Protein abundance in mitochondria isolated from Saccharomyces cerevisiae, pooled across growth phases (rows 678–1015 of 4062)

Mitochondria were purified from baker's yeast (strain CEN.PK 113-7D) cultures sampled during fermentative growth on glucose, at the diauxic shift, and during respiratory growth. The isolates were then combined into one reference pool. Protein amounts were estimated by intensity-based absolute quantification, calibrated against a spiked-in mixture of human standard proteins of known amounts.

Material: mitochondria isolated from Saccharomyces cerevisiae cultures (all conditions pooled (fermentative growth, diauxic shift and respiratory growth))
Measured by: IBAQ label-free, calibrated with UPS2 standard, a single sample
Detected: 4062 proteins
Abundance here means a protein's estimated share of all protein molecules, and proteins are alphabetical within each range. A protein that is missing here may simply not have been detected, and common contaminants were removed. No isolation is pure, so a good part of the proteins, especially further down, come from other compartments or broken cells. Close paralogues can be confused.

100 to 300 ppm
Acyl-CoA-binding protein (ACB1) [P31787]
Acetyl-coenzyme A synthetase 1 (ACS1) [Q01574] | known location: microsome and cytoplasm
Adenosine kinase (ADO1) [P47143]
Altered inheritance of mitochondria protein 19, mitochondrial (AIM19) [P40502] | known location: mitochondrion
Vacuolar aminopeptidase 1 (APE1) [P14904] | known location: vacuole
Actin-related protein 2/3 complex subunit 3 (ARC18) [Q05933] | known location: cytoplasm and cytoskeleton
Chorismate synthase ARO2 (ARO2) [P28777]
Phospho-2-dehydro-3-deoxyheptonate aldolase, tyrosine-inhibited (ARO4) [P32449]
Actin-related protein 2 (ARP2) [P32381] | known location: cytoplasm and cytoskeleton
Actin-related protein 3 (ARP3) [P47117] | known location: cytoplasm and cytoskeleton
Ammonia transport outward protein 2 (ATO2) [P32907] | known location: cell membrane
Glucan 1,3-beta-glucosidase (BGL2) [P15703] | known location: secreted and cell wall
Protein CAJ1 (CAJ1) [P39101]
3-oxoacyl-[acyl-carrier-protein] synthase homolog (CEM1) [P39525] | known location: mitochondrion
COX assembly mitochondrial protein 2 (CMC2) [Q3E7A4] | known location: mitochondrion
Hexaprenyl pyrophosphate synthase, mitochondrial (COQ1) [P18900] | known location: mitochondrion
2-methoxy-6-polyprenyl-1,4-benzoquinol methylase, mitochondrial (COQ5) [P49017] | known location: mitochondrion
Peptidyl-prolyl cis-trans isomerase CPR6 (CPR6) [P53691] | known location: cytoplasm
Cholinephosphotransferase 1 (CPT1) [P17898] | known location: microsome membrane and endoplasmic reticulum
Mitochondrial dicarboxylate transporter (DIC1) [Q06143] | known location: mitochondrion
Sphingosine-1-phosphate lyase (DPL1) [Q05567] | known location: endoplasmic reticulum
Protein ECM19 (ECM19) [Q06011] | known location: mitochondrion
Cell wall protein ECM33 (ECM33) [P38248] | known location: cell membrane and secreted
Eisosome protein 1 (EIS1) [Q05050] | known location: cytoplasmic granule and cell membrane
Fatty acid elongase 1 (ELO1) [P39540] | known location: endoplasmic reticulum
ER membrane protein complex subunit 4 (EMC4) [P53073] | known location: endoplasmic reticulum
Lanosterol 14-alpha demethylase CYP51 (ERG11) [P10614] | known location: endoplasmic reticulum
Delta(7)-sterol 5(6)-desaturase ERG3 (ERG3) [P32353] | known location: endoplasmic reticulum
Delta(24(24(1)))-sterol reductase ERG4 (ERG4) [P25340] | known location: endoplasmic reticulum
Endoplasmic oxidoreductin-1 (ERO1) [Q03103] | known location: endoplasmic reticulum
Protein ERP2 (ERP2) [P39704] | known location: endoplasmic reticulum
Endoplasmic reticulum vesicle protein 25 (ERV25) [P54837] | known location: endoplasmic reticulum and Golgi
Fatty acid synthase subunit alpha (FAS2) [P19097]
ATP synthase assembly factor FMC1, mitochondrial (FMC1) [P40491] | known location: mitochondrion
Small ribosomal subunit protein mS41 (FYV4) [P38783] | known location: mitochondrion
Glutathione reductase (GLR1) [P41921] | known location: cytoplasm and nucleus
Glutamate--tRNA ligase, cytoplasmic (GUS1) [P46655] | known location: cytoplasm and mitochondrion
Putative nitroreductase HBN1 (HBN1) [Q96VH4] | known location: cytoplasm and nucleus
5-aminolevulinate synthase, mitochondrial (HEM1) [P09950] | known location: mitochondrion
Delta-aminolevulinic acid dehydratase (HEM2) [P05373]
Aspartokinase (HOM3) [P10869]
Very-long-chain 3-oxoacyl-CoA reductase (IFA38) [P38286] | known location: endoplasmic reticulum
Translation initiation factor IF-2, mitochondrial (IFM1) [P25038] | known location: mitochondrion
Inosine-5'-monophosphate dehydrogenase 3 (IMD3) [P50095] | known location: cytoplasm
Cysteine proteinase 1, mitochondrial (LAP3) [Q01532] | known location: cytoplasm and mitochondrion
3-isopropylmalate dehydratase (LEU1) [P07264]
3-isopropylmalate dehydrogenase (LEU2) [P04173] | known location: cytoplasm
Lipoyl synthase, mitochondrial (LIP5) [P32875] | known location: mitochondrion
DnaJ homolog 1, mitochondrial (MDJ1) [P35191] | known location: mitochondrion
Adenylyl-sulfate kinase (MET14) [Q02196]
Mitochondrial inner membrane i-AAA protease supercomplex subunit MGR1 (MGR1) [P25573] | known location: mitochondrion
MICOS subunit MIC26 (MIC26) [P50087] | known location: mitochondrion
Large ribosomal subunit protein mL61 (MRP49) [P32388] | known location: mitochondrion
Large ribosomal subunit protein mL50 (MRPL13) [Q02204] | known location: mitochondrion
Large ribosomal subunit protein bL32m (MRPL32) [P25348] | known location: mitochondrion
Putative aldehyde dehydrogenase-like protein YHR039C (MSC7) [P38694] | known location: endoplasmic reticulum
Phenylalanine--tRNA ligase, mitochondrial (MSF1) [P08425] | known location: mitochondrion
Nuclear control of ATPase protein 2 (NCA2) [Q12374] | known location: mitochondrion
Phosphatidylglycerol/phosphatidylinositol transfer protein (NPC2) [Q12408] | known location: vacuole
Serine/arginine (SR)-type shuttling mRNA binding protein NPL3 (NPL3) [Q01560] | known location: cytoplasm and nucleus
Protein NSG2 (NSG2) [P53898] | known location: endoplasmic reticulum
Nuclear localization sequence-binding protein (NSR1) [P27476] | known location: nucleus and nucleolus
Acyl-CoA desaturase 1 (OLE1) [P21147] | known location: endoplasmic reticulum
Dolichyl-diphosphooligosaccharide--protein glycosyltransferase subunit 3 (OST3) [P48439] | known location: endoplasmic reticulum
NADPH dehydrogenase 2 (OYE2) [Q03558] | known location: cytoplasm and nucleus
Pyruvate decarboxylase isozyme 3 (PDC6) [P26263] | known location: cytoplasm
Calcium-transporting ATPase 2 (PMC1) [P38929] | known location: vacuole
Phosphatidylserine decarboxylase proenzyme 1, mitochondrial (PSD1) [P39006] | known location: mitochondrion and lipid droplet
Nuclear and cytoplasmic polyadenylated RNA-binding protein PUB1 (PUB1) [P32588] | known location: cytoplasm and nucleus
Proteasome subunit alpha type-5 (PUP2) [P32379] | known location: cytoplasm and nucleus
Cytochrome b-c1 complex subunit 6, mitochondrial (QCR6) [P00127] | known location: mitochondrion
[PIN+] prion protein RNQ1 (RNQ1) [P25367] | known location: cytoplasm and nucleus
Phosphatidylinositol-3-phosphatase SAC1 (SAC1) [P32368] | known location: endoplasmic reticulum and Golgi
Sorting assembly machinery 35 kDa subunit (SAM35) [P14693] | known location: mitochondrion
Protein SCO2, mitochondrial (SCO2) [P38072] | known location: mitochondrion
Protein transport protein SEC23 (SEC23) [P15303] | known location: cytoplasmic vesicle and copii-coated vesicle membrane
Protein transport protein SEC24 (SEC24) [P40482] | known location: cytoplasm and cytoplasmic vesicle
Phosphomannomutase (SEC53) [P07283] | known location: cytoplasm
Translocation protein SEC62 (SEC62) [P21825] | known location: endoplasmic reticulum
Protein translocation protein SEC63 (SEC63) [P14906] | known location: endoplasmic reticulum and nucleus
Phosphatidylinositol transfer protein SFH5 (SFH5) [P47008] | known location: cytoplasm and endoplasmic reticulum
Outer spore wall assembly protein SHE10 (SHE10) [P53075] | known location: mitochondrion
Vacuolar-sorting protein SNF7 (SNF7) [P39929] | known location: cytoplasm and endosome membrane
HSP70 co-chaperone SNL1 (SNL1) [P40548] | known location: endoplasmic reticulum and nucleus
Signal peptidase complex subunit 3 (SPC3) [Q12133] | known location: endoplasmic reticulum
Stationary phase gene 1 protein (SPG1) [P50088] | known location: mitochondrion
FACT complex subunit SPT16 (SPT16) [P32558] | known location: nucleus and chromosome
Heat shock protein homolog SSE2 (SSE2) [P32590]
Protein SSO1 (SSO1) [P32867] | known location: membrane
Iron-sulfur cluster biogenesis chaperone, mitochondrial (SSQ1) [Q05931] | known location: mitochondrion
Ribosome-associated complex subunit SSZ1 (SSZ1) [P38788] | known location: cytoplasm
Guanine nucleotide-binding protein subunit gamma (STE18) [P18852] | known location: membrane
Suppressor of yeast profilin deletion (SYP1) [P25623] | known location: bud neck
Protein TED1 (TED1) [P40533] | known location: endoplasmic reticulum
Mitochondrial import inner membrane translocase subunit TIM12 (TIM12) [P32830] | known location: mitochondrion
Mitochondrial import inner membrane translocase subunit TIM23 (TIM23) [P32897] | known location: mitochondrion
Probable circularly permuted 1,3-beta-glucanase YJL171C (TOH1) [P46992] | known location: cell membrane
Polyamine transporter 3 (TPO3) [Q06451] | known location: cell membrane
Ubiquitin-conjugating enzyme E2 7 (UBC7) [Q02159] | known location: endoplasmic reticulum
Mitochondrial fusion and transport protein UGO1 (UGO1) [Q03327] | known location: mitochondrion
Multifunctional protein URA2 (URA2) [P07259] | known location: cytoplasm
CTP synthase 1 (URA7) [P28274]
V-type proton ATPase subunit G (VMA10) [P48836] | known location: vacuole
Vacuolar protein sorting-associated protein 21 (VPS21) [P36017] | known location: endosome membrane and mitochondrion
Uncharacterized ABC transporter ATP-binding protein YDR061W (YDR061W) [Q12298] | known location: mitochondrion
Uncharacterized protein YDR476C (YDR476C) [Q03362] | known location: endoplasmic reticulum
Endoplasmic reticulum transmembrane protein 1 (YET1) [P35723] | known location: endoplasmic reticulum
Frataxin homolog, mitochondrial (YFH1) [Q07540] | known location: mitochondrion
Uncharacterized protein YGL041W-A, mitochondrial (YGL041W-A) [P0C5N3] | known location: mitochondrion
Uncharacterized protein YGR130C (YGR130C) [P53278]
Uncharacterized protein YJL133C-A (YJL133C-A) [Q3E7A3] | known location: mitochondrion
Uncharacterized protein YKL023C-A (YKL023C-A) [Q2V2P3] | known location: membrane
Mitochondrial hydrolase YKR070W (YKR070W) [P36151] | known location: mitochondrion
Nucleoside diphosphate kinase (YNK1) [P36010] | known location: cytoplasm and mitochondrion
Uncharacterized plasma membrane protein YNL194C (YNL194C) [P40169] | known location: cell membrane
GTP-binding protein YPT52 (YPT52) [P36018] | known location: cell membrane and endoplasmic reticulum

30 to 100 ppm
Aspartate aminotransferase, mitochondrial (AAT1) [Q01802] | known location: mitochondrion
Actin-binding protein (ABP1) [P15891] | known location: cytoplasm and cytoskeleton
Acetyl-CoA carboxylase (ACC1) [Q00955] | known location: cytoplasm and endoplasmic reticulum
Phosphoribosylaminoimidazole-succinocarboxamide synthase (ADE1) [P27616]
Phosphoribosylaminoimidazole carboxylase (ADE2) [P21264]
Accumulation of dyads protein 2 (ADY2) [P25613] | known location: cell membrane and vacuole
Protein AFG1 (AFG1) [P32317]
Hsp90 co-chaperone AHA1 (AHA1) [Q12449] | known location: cytoplasm
Altered inheritance of mitochondria protein 18, mitochondrial (AIM18) [P38884] | known location: mitochondrion
Alanine--tRNA ligase, mitochondrial (ALA1) [P40825] | known location: cytoplasm and mitochondrion
tRNA-aminoacylation cofactor ARC1 (ARC1) [P46672] | known location: cytoplasm
Actin-related protein 2/3 complex subunit 2 (ARC35) [P53731] | known location: cytoplasm and cytoskeleton
Pentafunctional AROM polypeptide (ARO1) [P08566] | known location: cytoplasm
Protein AST1 (AST1) [P35183] | known location: cell membrane and membrane raft
Iron-sulfur clusters transporter ATM1, mitochondrial (ATM1) [P40416] | known location: mitochondrion
Mitochondrial ATPase complex subunit ATP10 (ATP10) [P18496] | known location: mitochondrion
Mitochondrial inner membrane protease ATP23 (ATP23) [P53722] | known location: mitochondrion
Copper chaperone ATX1 (ATX1) [P38636] | known location: cytoplasm
NADPH-dependent 1-acyldihydroxyacetone phosphate reductase (AYR1) [P40471] | known location: lipid droplet and mitochondrion
Myosin tail region-interacting protein MTI1 (BBC1) [P47068] | known location: cytoplasm and cytoskeleton
Cytochrome b mRNA maturase bI2 (BI2) [P03873] | known location: mitochondrion
BolA-like protein 1 (BOL1) [Q3E793] | known location: mitochondrion
Negative cofactor 2 complex subunit alpha (BUR6) [P40096] | known location: nucleus
T-complex protein 1 subunit theta (CCT8) [P47079] | known location: cytoplasm
Eukaryotic translation initiation factor 4E (CDC33) [P07260] | known location: cytoplasm and nucleus
Casein kinase II subunit alpha' (CKA2) [P19454]
Cofilin (COF1) [Q03048] | known location: cytoplasm and cytoskeleton
Cytochrome c oxidase assembly protein COX16, mitochondrial (COX16) [P47081] | known location: mitochondrion
Cytochrome c oxidase-assembly factor COX23, mitochondrial (COX23) [P38824] | known location: cytoplasm and mitochondrion
Carbamoyl phosphate synthase arginine-specific large chain (CPA2) [P03965] | known location: cytoplasm
Peptidyl-prolyl cis-trans isomerase D (CPR5) [P35176] | known location: endoplasmic reticulum
Carboxypeptidase S (CPS1) [P27614] | known location: vacuole
Copper transport protein CTR3 (CTR3) [Q06686] | known location: cytoplasmic vesicle membrane
Coupling of ubiquitin conjugation to ER degradation protein 1 (CUE1) [P38428] | known location: endoplasmic reticulum
CUE domain-containing protein CUE4 (CUE4) [Q04201] | known location: cytoplasm and endoplasmic reticulum
Cystathionine beta-synthase (CYS4) [P32582]
ATP-dependent RNA helicase DBP1 (DBP1) [P24784] | known location: cytoplasm
Asparagine--tRNA ligase, cytoplasmic (DED81) [P38707] | known location: cytoplasm and cytosol
Serine--tRNA ligase, mitochondrial (DIA4) [P38705] | known location: mitochondrion
DOA4-independent degradation protein 4 (DID4) [P36108] | known location: cytoplasm and endosome membrane
Aspartate--tRNA ligase, cytoplasmic (DPS1) [P04802] | known location: cytoplasm
Dynein light chain 1, cytoplasmic (DYN2) [Q02647] | known location: cytoplasm and cytoskeleton
Fatty acid elongase 2 (ELO2) [P25358] | known location: endoplasmic reticulum
Efficient mitochondria targeting-associated protein 19 (EMA19) [Q12155] | known location: endoplasmic reticulum
ER membrane protein complex subunit 1 (EMC1) [P25574] | known location: endoplasmic reticulum
ER membrane protein complex subunit 2 (EMC2) [P47133] | known location: endoplasmic reticulum
C-22 sterol desaturase ERG5 (ERG5) [P54781] | known location: endoplasmic reticulum
Protein ERP4 (ERP4) [Q12450] | known location: endoplasmic reticulum
Long-chain-fatty-acid--CoA ligase 3 (FAA3) [P39002] | known location: cell membrane
Long-chain-fatty-acid--CoA ligase 4 (FAA4) [P47912] | known location: lipid droplet
Fatty acid synthase subunit beta (FAS1) [P07149]
1,3-beta-glucan synthase component FKS1 (FKS1) [P38631] | known location: mitochondrion and cell membrane
Protein FMP32, mitochondrial (FMP32) [P43557] | known location: mitochondrion and membrane
Oxaloacetate tautomerase FMP41, mitochondrial (FMP41) [P53889] | known location: mitochondrion
Putative redox protein FMP46, mitochondrial (FMP46) [P36141] | known location: mitochondrion
Peptidyl-prolyl cis-trans isomerase (FPR3) [P38911] | known location: nucleus and nucleolus
Eukaryotic translation initiation factor 2 subunit gamma (GCD11) [P32481] | known location: cytoplasm and cytosol
Rab GDP-dissociation inhibitor (GDI1) [P39958] | known location: cytoplasm
Phosphatidylglycerophosphatase GEP4, mitochondrial (GEP4) [P38812] | known location: mitochondrion
Genetic interactor of prohibitin 7, mitochondrial (GEP7) [P53171] | known location: mitochondrion
Serine/threonine-protein phosphatase PP1-2 (GLC7) [P32598] | known location: cytoplasm and nucleus
Glucokinase-1 (GLK1) [P17709]
Glyoxylate reductase 1 (GOR1) [P53839] | known location: cytoplasm and nucleus
Glycerol-3-phosphate dehydrogenase [NAD(+)] 2, mitochondrial (GPD2) [P41911] | known location: cytoplasm and mitochondrion
Glutaredoxin-1 (GRX1) [P25373] | known location: cytoplasm and nucleus
Glutaredoxin-8 (GRX8) [Q05926] | known location: cytoplasm
GMP synthase [glutamine-hydrolyzing] (GUA1) [P38625] | known location: cytoplasm and cytosol
ATP-dependent RNA helicase HAS1 (HAS1) [Q03532] | known location: nucleus and nucleolus
Protoporphyrinogen oxidase (HEM14) [P40012] | known location: mitochondrion
ATP phosphoribosyltransferase (HIS1) [P00498] | known location: cytoplasm
Adenosine 5'-monophosphoramidase HNT1 (HNT1) [Q04344]
Cell wall mannoprotein HSP150 (HSP150) [P32478] | known location: secreted and cell wall
Histidine--tRNA ligase, mitochondrial (HTS1) [P07263] | known location: cytoplasm and mitochondrion
Intermediate cleaving peptidase 55 (ICP55) [P40051] | known location: nucleus and mitochondrion
Inosine-5'-monophosphate dehydrogenase 2 (IMD2) [P38697] | known location: cytoplasm
Inosine-5'-monophosphate dehydrogenase 4 (IMD4) [P50094] | known location: cytoplasm
Inner membrane assembly complex subunit 17 (INA17) [Q02888] | known location: mitochondrion
Increased sodium tolerance protein 2 (IST2) [P38250] | known location: cell membrane
Iron sulfur cluster assembly protein 2, mitochondrial (ISU2) [Q12056] | known location: mitochondrion
Carboxylic acid transporter protein homolog (JEN1) [P36035] | known location: membrane
Lysine--tRNA ligase, cytoplasmic (KRS1) [P15180] | known location: cytoplasm
Serine palmitoyltransferase 1 (LCB1) [P25045] | known location: cytoplasm and endoplasmic reticulum
LAS seventeen-binding protein 3 (LSB3) [P43603] | known location: cytoplasm
Maltose permease MAL31 (MAL31) [P38156] | known location: membrane
Alpha-glucosidase MAL32 (MAL32) [P38158]
Malonyl CoA-acyl carrier protein transacylase, mitochondrial (MCT1) [Q12283] | known location: mitochondrion
ATP-dependent clpX-like chaperone, mitochondrial (MCX1) [P38323] | known location: mitochondrion
ATP-dependent permease MDL1, mitochondrial (MDL1) [P33310] | known location: mitochondrion
ATP-dependent permease MDL2, mitochondrial (MDL2) [P33311] | known location: mitochondrion
Sulfite reductase [NADPH] flavoprotein component (MET10) [P39692]
Sulfate adenylyltransferase (MET3) [P08536] | known location: cytoplasm
Sulfite reductase [NADPH] subunit beta (MET5) [P47169] | known location: cytoplasm
Dynamin-like GTPase MGM1, mitochondrial (MGM1) [P32266] | known location: mitochondrion
Mitochondrial inner membrane i-AAA protease supercomplex subunit MGR3 (MGR3) [Q04472] | known location: mitochondrion
Cell wall integrity sensor MID2 (MID2) [P36027] | known location: cell membrane
Post-transcriptional regulator MKT1 (MKT1) [P40850] | known location: cytoplasm and cytosol
Mitochondrial pyruvate carrier 1 (MPC1) [P53157] | known location: mitochondrion
Mitochondrial pyruvate carrier 2 (MPC2) [P38857] | known location: mitochondrion
Protein disulfide isomerase MPD2 (MPD2) [Q99316] | known location: endoplasmic reticulum
Small ribosomal subunit protein bS6m (MRP17) [P28778] | known location: mitochondrion
Large ribosomal subunit protein uL15m (MRPL10) [P36520] | known location: mitochondrion
Large ribosomal subunit protein bL31m (MRPL36) [P36531] | known location: mitochondrion
Large ribosomal subunit protein mL53 (MRPL44) [P19956] | known location: mitochondrion
Mitochondrial RNA-splicing protein MRS4 (MRS4) [P23500] | known location: mitochondrion
MIOREX complex component 12 (MRX12) [P47084] | known location: mitochondrion
MIOREX complex component 9 (MRX9) [Q07349] | known location: mitochondrion
Threonine--tRNA ligase, mitochondrial (MST1) [P07236] | known location: mitochondrion
Tryptophan--tRNA ligase, mitochondrial (MSW1) [P04803] | known location: mitochondrion
Mitochondrial transcription factor 1 (MTF1) [P14908] | known location: mitochondrion
Mitochondrial translation factor 2 (MTF2) [P10849] | known location: mitochondrion
Protein MTL1 (MTL1) [P53214] | known location: membrane
Leucine--tRNA ligase, mitochondrial (NAM2) [P11325] | known location: mitochondrion
Endonuclease NBR9 (NBR9) [Q08954] | known location: cytoplasm
Nucleoporin NIC96 (NIC96) [P34077] | known location: nucleus and nuclear pore complex
Omega-amidase NIT3 (NIT3) [P49954]
Mitochondrial nuclease (NUC1) [P08466] | known location: mitochondrion
Nucleoporin NUP49/NSP49 (NUP49) [Q02199] | known location: nucleus and nuclear pore complex
Mitochondrial intermediate peptidase (OCT1) [P35999] | known location: mitochondrion
Protein ORM1 (ORM1) [P53224] | known location: endoplasmic reticulum
Mitochondrial ornithine transporter 1 (ORT1) [Q12375] | known location: mitochondrion
2-dehydropantoate 2-reductase (PAN5) [P38787]
Uncharacterized oxidoreductase YNL181W (PBR1) [P53878] | known location: endoplasmic reticulum
Phosphatidylinositol transfer protein PDR16 (PDR16) [P53860] | known location: lipid droplet and microsome membrane
Protein PET117, mitochondrial (PET117) [Q02771] | known location: mitochondrion
Inorganic phosphate transporter PHO86 (PHO86) [P46956] | known location: membrane
Very-long-chain (3R)-3-hydroxyacyl-CoA dehydratase PHS1 (PHS1) [P40857] | known location: endoplasmic reticulum and vacuole
Cell wall mannoprotein PIR1 (PIR1) [Q03178] | known location: secreted and cell wall
CDP-diacylglycerol--inositol 3-phosphatidyltransferase (PIS1) [P06197] | known location: microsome membrane and endoplasmic reticulum
Dolichyl-phosphate-mannose--protein mannosyltransferase 1 (PMT1) [P33775] | known location: endoplasmic reticulum
FACT complex subunit POB3 (POB3) [Q04636] | known location: nucleus and chromosome
Pore membrane protein of 33 kDa (POM33) [Q12164] | known location: endoplasmic reticulum and nucleus
NADH kinase POS5, mitochondrial (POS5) [Q06892] | known location: mitochondrion
3-ketoacyl-CoA thiolase, peroxisomal (POT1) [P27796] | known location: peroxisome and mitochondrion
Acyl-coenzyme A oxidase (POX1) [P13711] | known location: peroxisome
Inorganic pyrophosphatase, mitochondrial (PPA2) [P28239] | known location: mitochondrion
Proteasome subunit beta type-1 (PRE3) [P38624] | known location: cytoplasm and nucleus
Proteasome subunit alpha type-6 (PRE5) [P40302] | known location: cytoplasm and nucleus
Proteasome subunit alpha type-2 (PRE8) [P23639] | known location: cytoplasm and nucleus
Pyrroline-5-carboxylate reductase (PRO3) [P32263]
Pre-mRNA-processing ATP-dependent RNA helicase PRP5 (PRP5) [P21372] | known location: nucleus
PMA1 stabilization in the Golgi protein 1 (PSG1) [P36081] | known location: Golgi and cytoplasmic vesicle
Pyruvate carboxylase 1 (PYC1) [P11154] | known location: cytoplasm
Pyruvate carboxylase 2 (PYC2) [P32327] | known location: cytoplasm
Rho GDP-dissociation inhibitor (RDI1) [Q12434] | known location: cytoplasm
GTP-binding protein RHO5 (RHO5) [P53879] | known location: membrane and mitochondrion
Translation initiation factor RLI1 (RLI1) [Q03195] | known location: cytoplasm and nucleus
RNA-binding protein RMD9, mitochondrial (RMD9) [P53140] | known location: mitochondrion
Large ribosomal subunit protein uL2m (RML2) [P32611] | known location: mitochondrion
DNA-directed RNA polymerase I subunit RPA190 (RPA190) [P10964] | known location: nucleus and nucleolus
DNA-directed RNA polymerase I subunit RPA34 (RPA34) [P47006] | known location: nucleus and nucleolus
DNA-directed RNA polymerases I, II, and III subunit RPABC4 (RPC10) [P40422] | known location: nucleus and nucleolus
Large ribosomal subunit protein eL37A (RPL37A) [P49166] | known location: cytoplasm
Large ribosomal subunit protein eL42B (RPL42B) [P0CX28] | known location: cytoplasm
26S proteasome regulatory subunit RPN6 (RPN6) [Q12377]
26S proteasome regulatory subunit RPN9 (RPN9) [Q04062]
Small ribosomal subunit protein uS14B (RPS29B) [P41058] | known location: cytoplasm
Chromatin structure-remodeling complex protein RSC8 (RSC8) [P43609] | known location: nucleus
Uncharacterized protein RSN1 (RSN1) [Q03516] | known location: membrane
E3 ubiquitin-protein ligase RSP5 (RSP5) [P39940] | known location: cytoplasm and nucleus
Ras-related protein RSR1 (RSR1) [P13856] | known location: cell membrane
Reduced viability upon starvation protein 161 (RVS161) [P25343] | known location: cytoplasm and cytoskeleton
Protein SCO1, mitochondrial (SCO1) [P23833] | known location: mitochondrion
Signal peptidase complex catalytic subunit SEC11 (SEC11) [P15367] | known location: endoplasmic reticulum
Protein transport protein SEC13 (SEC13) [Q04491] | known location: cytoplasmic vesicle and copii-coated vesicle membrane
SEC14 cytosolic factor (SEC14) [P24280] | known location: Golgi and cytoplasm
Vesicular-fusion protein SEC18 (SEC18) [P18759] | known location: cytoplasm
Coatomer subunit beta' (SEC27) [P41811] | known location: cytoplasm and Golgi
tRNA-splicing endonuclease subunit SEN34 (SEN34) [P39707] | known location: nucleus and endomembrane system
Phosphoserine aminotransferase (SER1) [P33330]
Protein SEY1 (SEY1) [Q99287] | known location: endoplasmic reticulum
Sensitive to high expression protein 9, mitochondrial (SHE9) [Q04172] | known location: mitochondrion
Cytochrome oxidase assembly protein SHY1 (SHY1) [P53266] | known location: mitochondrion
Phosphatidylinositol 4,5-bisphosphate-binding protein SLM2 (SLM2) [P53955] | known location: cell membrane
Signal peptidase complex subunit 2 (SPC2) [Q04969] | known location: endoplasmic reticulum
Signal recognition particle receptor subunit alpha homolog (SRP101) [P32916] | known location: endoplasmic reticulum
Signal recognition particle receptor subunit beta (SRP102) [P36057] | known location: endoplasmic reticulum
Heat shock protein STI1 (STI1) [P15705] | known location: cytoplasm
Cystathionine beta-lyase (STR3) [P53101] | known location: cytoplasm and nucleus
Dolichyl-diphosphooligosaccharide--protein glycosyltransferase subunit STT3 (STT3) [P39007] | known location: endoplasmic reticulum
Eukaryotic peptide chain release factor subunit 1 (SUP45) [P12385] | known location: cytoplasm
Protein SVP26 (SVP26) [P38869] | known location: Golgi
SWR1-complex protein 4 (SWC4) [P53201] | known location: nucleus
Transcription initiation factor TFIID subunit 14 (TAF14) [P35189] | known location: nucleus
SAGA complex/transcription factor TFIID complex subunit TAF6 (TAF6) [P53040] | known location: nucleus and cytoplasm
Tricalbin-1 (TCB1) [Q12466] | known location: cell membrane and endoplasmic reticulum
tRNA threonylcarbamoyladenosine dehydratase 1 (TCD1) [P38756] | known location: mitochondrion
Homoserine kinase (THR1) [P17423]
Threonine synthase (THR4) [P16120]
Threonine--tRNA ligase, cytoplasmic (THS1) [P04801] | known location: cytoplasm
Eukaryotic translation initiation factor 4B (TIF3) [P34167]
Eukaryotic initiation factor 4F subunit p150 (TIF4631) [P39935] | known location: cytoplasm and p-body
Eukaryotic translation initiation factor 5 (TIF5) [P38431]
Mitochondrial import inner membrane translocase subunit TIM54 (TIM54) [P47045] | known location: mitochondrion
Transketolase 1 (TKL1) [P23254]
Translation machinery-associated protein 7 (TMA7) [Q3E764] | known location: cytoplasm and nucleus
Mitochondrial import receptor subunit TOM7 (TOM7) [P53507] | known location: mitochondrion
Polyamine transporter 1 (TPO1) [Q07824] | known location: cell membrane
tRNA (guanine(26)-N(2))-dimethyltransferase, mitochondrial (TRM1) [P15565] | known location: mitochondrion and nucleus
Tryptophan synthase (TRP5) [P00931]
Thioredoxin reductase 1 (TRR1) [P29509] | known location: cytoplasm and mitochondrion
Ubiquitin fusion degradation protein 1 (UFD1) [P53044]
Valine--tRNA ligase, mitochondrial (VAS1) [P07806] | known location: cytoplasm and mitochondrion
V-type proton ATPase subunit c'' (VMA16) [P23968] | known location: vacuole
V-type proton ATPase subunit E (VMA4) [P22203] | known location: vacuole
V-type proton ATPase subunit C (VMA5) [P31412] | known location: vacuole
Vacuolar transporter chaperone complex subunit 2 (VTC2) [P43585] | known location: vacuole and cytoplasm
Transcriptional modulator WTM1 (WTM1) [Q12363] | known location: cytoplasm and nucleus
DnaJ protein homolog XDJ1 (XDJ1) [P39102] | known location: mitochondrion
Uncharacterized protein YBL059W (YBL059W) [P34224] | known location: mitochondrion
Probable thioesterase YBR096W (YBR096W) [P38256]
ATP-dependent bile acid permease (YBT1) [P32386] | known location: vacuole
Metal resistance protein YCF1 (YCF1) [P39109] | known location: vacuole
Endoplasmic reticulum transmembrane protein 3 (YET3) [Q07451] | known location: endoplasmic reticulum
Putative zinc metalloproteinase YIL108W (YIL108W) [P40483] | known location: cytoplasm
NADP-dependent 3-hydroxy acid dehydrogenase (YMR226C) [Q05016] | known location: cytoplasm and nucleus
Uncharacterized protein YNR040W (YNR040W) [P53736]
Uncharacterized hydrolase YOR131C (YOR131C) [Q12486] | known location: cytoplasm and nucleus
Vacuolar lysine transporter YPQ1 (YPQ1) [Q12010] | known location: vacuole
Ran-specific GTPase-activating protein 1 (YRB1) [P41920] | known location: cytoplasm and nucleus
UPF0744 protein YSC83 (YSC83) [P32792] | known location: mitochondrion
Zuotin (ZUO1) [P32527] | known location: cytoplasm
Glucose-6-phosphate 1-dehydrogenase (ZWF1) [P11412]